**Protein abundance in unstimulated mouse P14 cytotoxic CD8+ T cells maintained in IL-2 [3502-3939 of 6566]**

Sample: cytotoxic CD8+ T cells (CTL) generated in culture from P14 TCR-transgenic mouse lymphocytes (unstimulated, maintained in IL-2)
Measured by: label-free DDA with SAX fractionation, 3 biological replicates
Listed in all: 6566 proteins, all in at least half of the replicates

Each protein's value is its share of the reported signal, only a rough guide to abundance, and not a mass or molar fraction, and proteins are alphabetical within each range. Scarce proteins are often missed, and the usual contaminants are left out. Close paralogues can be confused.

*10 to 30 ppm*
Abcd1
Abt1
Actr8
Adprs
Agpat3
Akr7a2
Amfr
Anapc7
Ankrd13a
Anln
Arhgap21
Arih2
Armc7
Arrdc1
Atf7ip
Atl2
Cc2d1a
Ccr5
Cd82
Cdkn2b
Cenpe
Cep192
Chmp1a
Chmp3
Chtf18
Cib1
Cnpy3
Cog3
Commd4
Crk
Crlf2
Ctss
Cyria
Cytip
Dcaf7
Ddrgk1
Ddx19b
Ddx50
Dennd1c
Dennd2d
Dhrs11
Dmap1
Dpp8
Dvl2
Ebp
Ecsit
Eeig1
Eif4ebp1
Elmo2
Emc4
Endog
Erbin
Exoc5
Exog
Eya3
Fgfr1op2
Flad1
Fsaf1
Gadd45gip1
Gatm
Gcsh
Gimap5
Gtf3a
Haus4
Hdac3
Hjurp
Hspa2
Iah1
Ifi204
Ints12
Ints8
Irf2bp1
Jaml
Jmjd6
Kcmf1
Klhl9
Laptm5
Lmf2
Ltv1
Maea
Mapk9
Meaf6
Med23
Med4
Minpp1
Morf4l2
Mrpl16
Mrpl20
Mrpl58
Mrps16
Mrps33
Mtg1
Nacc1
Naf1
Nbas
Ndufc2
Ndufv3
Nkrf
Ntmt1
Nxt1
Orc6
Oxa1l
Parp4
Patl1
Pccb
Pdlim5
Pea15
Phf2
Pih1d1
Pik3c3
Pip4k2a
Plaat3
Polr2i
Ppm1h
Ppp4r3b
Prkaca
Prpf38b
Ptp4a2
Q8BGC1 UPF0489 protein C5orf22 homolog
Rab5b
Rbm15b
Rfx1
Riok2
Sars2
Secisbp2
Serpinb9
Slc30a7
Slc38a2
Slu7
Smn1
Spc25
Spp1
Sqle
Srsf4
Stx18
Tbcel
Tex264
Tgs1
Tia1
Tmem109
Tmem30a
Tmx4
Tnpo2
Top3b
Tssc4
Ubl5
Upp1
Usp16
Usp8
Vps45
Vps51
Vps53
Vwa8
Washc1
Wbp4
Xpo6
Yipf3
Ythdc2
Zfp36l2

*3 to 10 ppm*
Abhd17b
Acap2
Aebp2
Agl
Ahsa2
Akap1
Akr1e2
Aldh3a2
Aldh4a1
Alkbh3
Ankib1
Arid4a
Arl2bp
Arln
Asb6
Atad2b
Atf7
Atm
Atp13a3
Atp8b2
Atpaf2
B4galt1
B4galt5
Baiap2
Blvrb
Ccdc25
Ccdc86
Ccdc88c
Ccnd2
Ccnd3
Cdan1
Cdc25b
Cdca2
Cdk13
Cdk5
Cdkal1
Cetn2
Champ1
Chd1l
Chrac1
Clcc1
Clpp
Cnot8
Cnpy4
Cog2
Cog6
Cog8
Coil
Commd1
Commd10
Commd5
Csnk1g1
Ctdspl2
Ctu1
Custos
Cyth1
Dctn5
Ddt
Derl2
Dffa
Dhps
Dhrs13
Dhx33
Dicer1
Dnajc17
Dnmt3a
Dph1
Dph5
Drap1
Eef1akmt1
Efr3a
Ehd3
Ehmt1
Eif1b
Eif4e2
Elp4
Ensa
Epm2aip1
Erc1
Ercc3
Esm1
Ets1
Exoc6
Exoc8
Fam169b
Fam91a1
Fbxo38
Fbxo7
Fhip2a
Fosl2
Foxk2
Foxp1
Fxyd5
Gins3
Gla
Gle1
Gpkow
Gpr171
Gramd1a
Gramd4
Gripap1
Gse1
Gtf2h1
Gtf3c4
Hexa
Hexim1
Hid1
Hmg20a
Hmox1
Hsbp1
Ighmbp2
Inip
Ints10
Ints5
Khdc4
Kiaa0319l
Kif7
Lage3
Lamp2
Lca5l
Lcmt1
Limk2
Lrch1
Lrp12
Maip1
Map4k2
Map6
Mcrip1
Med1
Med12
Med14
Men1
Mfsd6
Mgat5
Mknk2
Mon2
Mphosph6
Mrpl24
Mrpl28
Mrpl30
Mrps10
Mrps11
Mrps21
Mrps24
Msantd4
Mtmr1
Mtmr12
Mtmr9
Mvb12a
Ncstn
Nde1
Ndufaf1
Ndufaf3
Ndufaf7
Nfatc2ip
Nfatc3
Nfkbia
Nfs1
Nipsnap2
Nnt
Npat
Nr3c1
Nrm
Nsun5
Nudt2
Odr4
Osbpl9
Pcif1
Pcm1
Pcyt1a
Pdcd2
Pde3b
Pdk1
Pdxp
Pex39
Pgs1
Phax
Phc3
Pitpnm1
Pla2g12a
Pmf1
Pms2
Pofut1
Polr1h
Pou2f1
Ppp2ca
Ppp2r5c
Ppp2r5e
Ppp4r1
Prcp
Prkar2b
Prkca
Prpf18
Prpf39
Prune1
Ptges2
Ptgr2
Ptpmt1
Q3TEI4 Uncharacterized protein C15orf39 homolog
Q8R3Y5 Uncharacterized protein C19orf47 homolog
Q9CRC3 UPF0235 protein C15orf40 homolog
Qtrt1
Qtrt2
Rabgap1
Rad51
Rai1
Ramac
Rbm38
Retreg1
Rhoh
Ring1
Rp2
Rpp40
Rps6ka5
Rsl24d1
Rsrc1
Sap30
Saraf
Scyl3
Selenos
Setx
Sgpp1
Shc1
Sike1
Sipa1l1
Sirt1
Slc38a1
Slc38a10
Slc39a7
Smap1
Sntb2
Snx27
Sord
Sorl1
Spg7
Spin1
Strbp
Synj2bp
Tacc1
Taf5
Taf6
Tamm41
Tanc1
Tars2
Tasor
Tcirg1
Tdp1
Telo2
Tep1
Terf2
Timm23
Tma16
Tmed4
Tmem115
Tmppe
Tmx2
Tox4
Trappc13
Trim5
Ttf2
Tubgcp4
Tut1
Ube2z
Ubr1
Ubxn4
Usp34
Usp38
Utp25
Uvrag
Uxs1
Vmp1
Vps35l
Vps39
Vps52
Wdr70
Ypel5
Zbtb32
Zmynd8
Znfx1